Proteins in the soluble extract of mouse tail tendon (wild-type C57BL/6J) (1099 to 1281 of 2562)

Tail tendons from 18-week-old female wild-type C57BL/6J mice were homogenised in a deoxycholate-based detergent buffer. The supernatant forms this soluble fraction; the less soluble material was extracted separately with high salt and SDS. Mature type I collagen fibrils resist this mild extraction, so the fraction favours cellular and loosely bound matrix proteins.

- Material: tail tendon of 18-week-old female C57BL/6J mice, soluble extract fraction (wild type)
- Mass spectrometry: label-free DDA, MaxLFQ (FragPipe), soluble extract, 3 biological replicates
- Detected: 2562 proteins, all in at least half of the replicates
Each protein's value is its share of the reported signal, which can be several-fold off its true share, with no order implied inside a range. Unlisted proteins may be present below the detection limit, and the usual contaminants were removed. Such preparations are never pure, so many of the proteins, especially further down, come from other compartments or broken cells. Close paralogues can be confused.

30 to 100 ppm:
- ATP-binding cassette sub-family E member 1 (Abce1) [P61222]	known location: cytoplasm and mitochondrion
- Short/branched chain specific acyl-CoA dehydrogenase, mitochondrial (Acadsb) [Q9DBL1]	known location: mitochondrion
- Acyl-coenzyme A thioesterase 1 (Acot1) [O55137]	known location: cytoplasm and cytosol
- Adipocyte enhancer-binding protein 1 (Aebp1) [Q640N1]	known location: secreted and cytoplasm
- Aldo-keto reductase family 1 member B1 (Akr1b1) [P45376]	known location: cytoplasm
- Aflatoxin B1 aldehyde reductase member 2 (Akr7a2) [Q8CG76]	known location: mitochondrion and Golgi
- 4-trimethylaminobutyraldehyde dehydrogenase (Aldh9a1) [Q9JLJ2]	known location: cytoplasm and cytosol
- Alpha-1,3/1,6-mannosyltransferase ALG2 (Alg2) [Q9DBE8]	known location: endoplasmic reticulum
- Acidic leucine-rich nuclear phosphoprotein 32 family member A (Anp32a) [O35381]	known location: nucleus and cytoplasm
- AP-1 complex subunit beta-1 (Ap1b1) [O35643]	known location: cytoplasmic vesicle and clathrin-coated vesicle membrane
- Adipocyte plasma membrane-associated protein (Apmap) [Q9D7N9]	known location: membrane
- ATP synthase F(0) complex subunit g, mitochondrial (Atp5mg) [Q9CPQ8]	known location: mitochondrion
- BAG family molecular chaperone regulator 3 (Bag3) [Q9JLV1]	known location: nucleus and cytoplasm
- Large proline-rich protein BAG6 (Bag6) [Q9Z1R2]	known location: cytoplasm and cytosol
- Mitotic checkpoint protein BUB3 (Bub3) [Q9WVA3]	known location: nucleus and chromosome
- eIF5-mimic protein 2 (Bzw1) [Q9CQC6]
- Cell adhesion molecule 4 (Cadm4) [Q8R464]	known location: membrane
- Calpain-1 catalytic subunit (Capn1) [O35350]	known location: cytoplasm and cell membrane
- Caveolae-associated protein 2 (Cavin2) [Q63918]	known location: cytoplasm and cytosol
- Carbonyl reductase [NADPH] 1 (Cbr1) [P48758]	known location: cytoplasm
- Carbonyl reductase [NADPH] 2 (Cbr2) [P08074]	known location: mitochondrion
- Coiled-coil domain-containing protein 3 (Ccdc3) [Q9D6Y1]	known location: secreted
- PAT complex subunit CCDC47 (Ccdc47) [Q9D024]	known location: endoplasmic reticulum and rough endoplasmic reticulum membrane
- T-complex protein 1 subunit epsilon (Cct5) [P80316]	known location: cytoplasm and cytoskeleton
- Hematopoietic progenitor cell antigen CD34 (Cd34) [Q64314]	known location: membrane
- CD82 antigen (Cd82) [P40237]	known location: cell membrane and cytoplasmic vesicle
- Serine/threonine-protein kinase MRCK alpha (Cdc42bpa) [Q3UU96]	known location: cytoplasm and cell projection
- CDGSH iron-sulfur domain-containing protein 2 (Cisd2) [Q9CQB5]	known location: endoplasmic reticulum and mitochondrion
- UMP-CMP kinase (Cmpk1) [Q9DBP5]	known location: nucleus and cytoplasm
- Collectin-12 (Colec12) [Q8K4Q8]	known location: membrane
- COP9 signalosome complex subunit 2 (Cops2) [P61202]	known location: cytoplasm and nucleus
- COP9 signalosome complex subunit 4 (Cops4) [O88544]	known location: cytoplasm and nucleus
- Carnitine O-palmitoyltransferase 1, liver isoform (Cpt1a) [P97742]	known location: mitochondrion
- C-terminal-binding protein 1 (Ctbp1) [O88712]	known location: cytoplasm and nucleus
- Src substrate cortactin (Cttn) [Q60598]	known location: cytoplasm and cytoskeleton
- Cullin-4B (Cul4b) [A2A432]	known location: cytoplasm and nucleus
- Dolichyl-diphosphooligosaccharide--protein glycosyltransferase subunit DAD1 (Dad1) [P61804]	known location: endoplasmic reticulum
- Spliceosome RNA helicase Ddx39b (Ddx39b) [Q9Z1N5]	known location: nucleus and cytoplasm
- Dehydrogenase/reductase SDR family member 1 (Dhrs1) [Q99L04]	known location: endoplasmic reticulum
- DnaJ homolog subfamily C member 3 (Dnajc3) [Q91YW3]	known location: endoplasmic reticulum
- Aspartyl aminopeptidase (Dnpep) [Q9Z2W0]	known location: cytoplasm
- Dolichol-phosphate mannosyltransferase subunit 1 (Dpm1) [O70152]	known location: endoplasmic reticulum
- Eukaryotic translation initiation factor 2 subunit 1 (Eif2s1) [Q6ZWX6]	known location: cytoplasm and stress granule
- Eukaryotic translation initiation factor 3 subunit E (Eif3e) [P60229]	known location: cytoplasm and nucleus
- Eukaryotic translation initiation factor 3 subunit L (Eif3l) [Q8QZY1]	known location: cytoplasm
- Eukaryotic translation initiation factor 6 (Eif6) [O55135]	known location: cytoplasm and nucleus
- ER membrane protein complex subunit 1 (Emc1) [Q8C7X2]	known location: endoplasmic reticulum
- ER membrane protein complex subunit 3 (Emc3) [Q99KI3]	known location: endoplasmic reticulum
- EMILIN-2 (Emilin2) [Q8K482]	known location: secreted and extracellular space
- ELKS/Rab6-interacting/CAST family member 1 (Erc1) [Q99MI1]	known location: cytoplasm and cytoskeleton
- Enhancer of rudimentary homolog (Erh) [P84089]	known location: nucleus
- Endoplasmic reticulum lectin 1 (Erlec1) [Q8VEH8]	known location: endoplasmic reticulum
- Exocyst complex component 8 (Exoc8) [Q6PGF7]	known location: cytoplasm and perinuclear region
- Prothrombin (F2) [P19221]
- Constitutive coactivator of PPAR-gamma-like protein 1 (FAM120A) [Q6A0A9]	known location: cytoplasm and cell membrane
- Protein FAM3C (Fam3c) [Q91VU0]	known location: secreted and cytoplasmic vesicle
- Peptidyl-prolyl cis-trans isomerase FKBP1A (Fkbp1a) [P26883]	known location: cytoplasm and cytosol
- RNA-binding protein FXR1 (Fxr1) [Q61584]	known location: cytoplasm and cytoplasmic ribonucleoprotein granule
- Glycine--tRNA ligase (Gars1) [Q9CZD3]	known location: cytoplasm and mitochondrion
- Glutaminase kidney isoform, mitochondrial (Gls) [D3Z7P3]	known location: mitochondrion and cytoplasm
- Glycosyltransferase 8 domain-containing protein 1 (Glt8d1) [Q6NSU3]	known location: membrane
- Glutathione S-transferase A4 (Gsta4) [P24472]	known location: cytoplasm
- Glutathione S-transferase omega-1 (Gsto1) [O09131]	known location: cytoplasm and cytosol
- H-2 class I histocompatibility antigen, D-B alpha chain (H2-D1) [P01899]	known location: membrane
- Hydroxyacyl-coenzyme A dehydrogenase, mitochondrial (Hadh) [Q61425]	known location: mitochondrion and nucleus
- Histone deacetylase 1 (Hdac1) [O09106]	known location: nucleus
- 3-hydroxyisobutyrate dehydrogenase, mitochondrial (Hibadh) [Q99L13]	known location: mitochondrion
- Heterogeneous nuclear ribonucleoprotein D-like (Hnrnpdl) [Q9Z130]	known location: nucleus and cytoplasm
- IgE-binding protein (Iap) [P03975]
- Insulin degrading enzyme (Ide) [A0ACM8Q264]
- Isocitrate dehydrogenase [NAD] subunit gamma 1, mitochondrial (Idh3g) [P70404]	known location: mitochondrion
- Interferon-induced transmembrane protein 2 (Ifitm2) [Q99J93]	known location: cell membrane and lysosome
- Interleukin enhancer-binding factor 2 (Ilf2) [Q9CXY6]	known location: nucleus and nucleolus
- Inverted formin-2 (Inf2) [Q0GNC1]	known location: cytoplasm and perinuclear region
- Integrin alpha-1 (Itga1) [Q3V3R4]	known location: membrane
- Integral membrane protein 2B (Itm2b) [O89051]	known location: Golgi and cell membrane
- Junction plakoglobin (Jup) [Q02257]	known location: cell junction and adherens junction
- KN motif and ankyrin repeat domain-containing protein 2 (Kank2) [Q8BX02]	known location: cytoplasm and mitochondrion
- KH domain-containing, RNA-binding, signal transduction-associated protein 1 (Khdrbs1) [Q60749]	known location: nucleus and cytoplasm
- Kelch-like protein 41 (Klhl41) [A2AUC9]	known location: cytoplasm and cytoskeleton
- Importin subunit alpha-5 (Kpna1) [Q60960]	known location: cytoplasm and nucleus
- LIM and SH3 domain protein 1 (Lasp1) [Q61792]	known location: cytoplasm and cell cortex
- LEM domain-containing protein 2 (Lemd2) [Q6DVA0]	known location: nucleus and cytoplasm
- Lectin, galactose binding, soluble 7 (Lgals7) [A0ACM8Q212]
- Protein lin-7 homolog C (Lin7c) [O88952]	known location: cell membrane and basolateral cell membrane
- Leucyl-cystinyl aminopeptidase (Lnpep) [Q8C129]	known location: cell membrane and endomembrane system
- Lon protease homolog, mitochondrial (Lonp1) [Q8CGK3]	known location: mitochondrion
- Protein-lysine 6-oxidase (Lox) [P28301]	known location: secreted and extracellular space
- Leucine-rich repeat-containing protein 57 (Lrrc57) [Q9D1G5]	known location: membrane
- Dolichyl-diphosphooligosaccharide--protein glycosyltransferase subunit MAGT1 (Magt1) [Q9CQY5]	known location: cell membrane and endoplasmic reticulum
- Amine oxidase [flavin-containing] B (Maob) [Q8BW75]	known location: mitochondrion
- MARVEL domain-containing protein 1 (Marveld1) [Q7TQJ1]	known location: cell membrane and nucleus
- Muscleblind-like protein 1 (Mbnl1) [Q9JKP5]	known location: nucleus and cytoplasm
- Transport and Golgi organization protein 1 homolog (Mia3) [Q8BI84]	known location: endoplasmic reticulum
- Calcium uptake protein 2, mitochondrial (Micu2) [Q8CD10]	known location: mitochondrion
- Neprilysin (Mme) [Q61391]	known location: cell membrane
- Matrix remodeling-associated protein 8 (Mxra8) [Q9DBV4]	known location: cell membrane and cell junction
- Myosin-4 (Myh4) [Q5SX39]	known location: cytoplasm and myofibril
- Myomesin-1 (Myom1) [Q62234]	known location: cytoplasm and myofibril
- Myozenin-1 (Myoz1) [Q9JK37]	known location: nucleus and cell projection
- Alpha-soluble NSF attachment protein (Napa) [Q9DB05]	known location: cell membrane
- Nuclear receptor coactivator 5 (Ncoa5) [Q91W39]	known location: nucleus
- Nicastrin (Ncstn) [P57716]	known location: membrane and cytoplasmic vesicle membrane
- NADH dehydrogenase [ubiquinone] 1 beta subcomplex subunit 10 (Ndufb10) [Q9DCS9]	known location: mitochondrion
- NADH dehydrogenase [ubiquinone] 1 beta subcomplex subunit 3 (Ndufb3) [Q9CQZ6]	known location: mitochondrion
- Nuclear factor 1 X-type (Nfix) [P70257]	known location: nucleus
- Cysteine desulfurase (Nfs1) [Q9Z1J3]	known location: mitochondrion
- Vesicle-fusing ATPase (Nsf) [P46460]	known location: cytoplasm
- Nuclear mitotic apparatus protein 1 (Numa1) [E9Q7G0]	known location: nucleus and nucleoplasm
- Oxysterol-binding protein-related protein 3 (Osbpl3) [Q9DBS9]	known location: endoplasmic reticulum and cytoplasm
- Osteoclast-stimulating factor 1 (Ostf1) [Q62422]	known location: cytoplasm
- Ig kappa chain V-II region 26-10 (P01631)
- Ig gamma-3 chain C region (P03987)	known location: cell membrane and secreted
- Prolyl 3-hydroxylase 1 (P3h1) [Q3V1T4]	known location: endoplasmic reticulum and secreted
- Endoplasmic reticulum protein SC65 (P3h4) [Q8K2B0]	known location: endoplasmic reticulum
- Proliferation-associated protein 2G4 (Pa2g4) [P50580]	known location: cytoplasm and nucleus
- Pyruvate carboxylase, mitochondrial (Pc) [Q05920]	known location: mitochondrion
- Protein-L-isoaspartate(D-aspartate) O-methyltransferase (Pcmt1) [P23506]	known location: cytoplasm and cytosol
- Choline-phosphate cytidylyltransferase A (Pcyt1a) [P49586]	known location: cytoplasm and cytosol
- [Pyruvate dehydrogenase [acetyl-transferring]]-phosphatase 1, mitochondrial (Pdp1) [Q3UV70]	known location: mitochondrion
- Platelet factor 4 (Pf4) [Q9Z126]	known location: secreted
- Phosphatidylinositol 4-phosphate 5-kinase type-1 gamma (Pip5k1c) [O70161]	known location: cell membrane and endomembrane system
- Perilipin-3 (Plin3) [Q9DBG5]	known location: lipid droplet and endosome membrane
- Procollagen-lysine,2-oxoglutarate 5-dioxygenase 1 (Plod1) [Q9R0E2]	known location: rough endoplasmic reticulum membrane
- Plexin-B2 (Plxnb2) [B2RXS4]	known location: cell membrane
- Podocan (Podn) [Q7TQ62]	known location: secreted and extracellular space
- Serum paraoxonase/lactonase 3 (Pon3) [Q62087]	known location: secreted and extracellular space
- Phosphatidylinositol 3,4,5-trisphosphate-dependent Rac exchanger 1 protein (Prex1) [Q69ZK0]	known location: cytoplasm and cytosol
- Protein arginine N-methyltransferase 1 (Prmt1) [Q9JIF0]	known location: nucleus and nucleoplasm
- Proteasome subunit beta type-7 (Psmb7) [P70195]	known location: cytoplasm and nucleus
- 26S proteasome regulatory subunit 6A (Psmc3) [O88685]	known location: cytoplasm and nucleus
- 26S proteasome regulatory subunit 10B (Psmc6) [P62334]	known location: cytoplasm and nucleus
- 26S proteasome non-ATPase regulatory subunit 6 (Psmd6) [Q99JI4]
- 26S proteasome non-ATPase regulatory subunit 8 (Psmd8) [Q9CX56]
- Serine/threonine-protein phosphatase 2A activator (Ptpa) [P58389]	known location: cytoplasm and nucleus
- Glutamine--tRNA ligase (Qars1) [Q8BML9]	known location: cytoplasm and cytosol
- Ras-related protein Rab-21 (Rab21) [P35282]	known location: endoplasmic reticulum and Golgi
- Ras-related protein Rab-35 (Rab35) [Q6PHN9]	known location: cell membrane and membrane
- RNA-binding protein Raly (Raly) [Q64012]	known location: nucleus
- Radixin (Rdx) [P26043]	known location: cell membrane and cytoplasm
- Rho-related GTP-binding protein RhoG (Rhog) [P84096]	known location: cell membrane
- Large ribosomal subunit protein eL42 (Rpl36a) [P83882]	known location: cytoplasm
- RuvB-like 2 (Ruvbl2) [Q9WTM5]	known location: nucleus and nucleoplasm
- Somatomedin-B and thrombospondin type-1 domain-containing protein (Sbspon) [Q3UPR9]	known location: secreted and extracellular space
- Sec1 family domain-containing protein 1 (Scfd1) [Q8BRF7]	known location: cytoplasm and endoplasmic reticulum
- Translocation protein SEC63 homolog (Sec63) [Q8VHE0]	known location: endoplasmic reticulum
- Protein SET (Set) [Q9EQU5]	known location: cytoplasm and cytosol
- Splicing factor 3B subunit 3 (Sf3b3) [Q921M3]	known location: nucleus
- Sphingosine-1-phosphate lyase 1 (Sgpl1) [Q8R0X7]	known location: endoplasmic reticulum
- Adapter Sh3bgrl (Sh3bgrl) [Q9JJU8]	known location: cytoplasm and cytosol
- S-phase kinase-associated protein 1 (Skp1) [Q9WTX5]
- Structural maintenance of chromosomes protein 1A (Smc1a) [Q9CU62]	known location: nucleus and chromosome
- Structural maintenance of chromosomes protein 3 (Smc3) [Q9CW03]	known location: nucleus and chromosome
- Essential MCU regulator, mitochondrial (Smdt1) [Q9DB10]	known location: mitochondrion
- Gamma-synuclein (Sncg) [Q9Z0F7]	known location: cytoplasm and perinuclear region
- Small nuclear ribonucleoprotein E (Snrpe) [P62305]	known location: cytoplasm and cytosol
- Alpha-1-syntrophin (Snta1) [Q61234]	known location: cell membrane and sarcolemma
- Sorting nexin 1 (Snx1) [F7B4N2]
- Sorting nexin-9 (Snx9) [Q91VH2]	known location: cytoplasmic vesicle membrane and cell membrane
- Sulfide:quinone oxidoreductase, mitochondrial (Sqor) [Q9R112]	known location: mitochondrion
- Sorcin (Sri) [Q6P069]	known location: cytoplasm and sarcoplasmic reticulum membrane
- Signal recognition particle subunit SRP72 (Srp72) [F8VQC1]
- Signal recognition particle receptor subunit alpha (Srpra) [Q9DBG7]	known location: endoplasmic reticulum
- Signal recognition particle receptor subunit beta (Srprb) [P47758]	known location: endoplasmic reticulum
- Serine/arginine-rich splicing factor 3 (Srsf3) [P84104]	known location: nucleus and cytoplasm
- Serine/arginine-rich splicing factor 7 (Srsf7) [Q8BL97]	known location: nucleus and cytoplasm
- Lupus La protein homolog (Ssb) [P32067]	known location: nucleus
- Signal transducer and activator of transcription 3 (Stat3) [P42227]	known location: cytoplasm and nucleus
- Stomatin-like protein 2, mitochondrial (Stoml2) [Q99JB2]	known location: cell membrane and mitochondrion
- Syntaxin-12 (Stx12) [Q9ER00]	known location: endosome membrane and Golgi
- Succinate--CoA ligase [GDP-forming] subunit beta, mitochondrial (Suclg2) [Q9Z2I8]	known location: mitochondrion
- Transgelin-2 (Tagln2) [Q9WVA4]
- Transaldolase (Taldo1) [Q93092]	known location: nucleus and cytoplasm
- Thrombospondin-2 (Thbs2) [Q03350]
- Tropomodulin-3 (Tmod3) [Q9JHJ0]	known location: cytoplasm and cytoskeleton
- Troponin I, slow skeletal muscle (Tnni1) [Q9WUZ5]
- Tropomyosin 1, alpha (Tpm1) [F6VQ70]
- Tubulin alpha-4A chain (Tuba4a) [P68368]	known location: cytoplasm and cytoskeleton
- Ubiquitin-conjugating enzyme E2 N (Ube2n) [P61089]	known location: nucleus and cytoplasm
- Nucleolar transcription factor 1 (Ubtf) [P25976]	known location: nucleus and nucleolus
- Ubiquitin carboxyl-terminal hydrolase 9X (Usp9x) [P70398]	known location: cytoplasm and cytosol
- Xaa-Pro aminopeptidase 1 (Xpnpep1) [Q6P1B1]	known location: cytoplasm and cytosol
- Exportin-1 (Xpo1) [Q6P5F9]	known location: cytoplasm and nucleus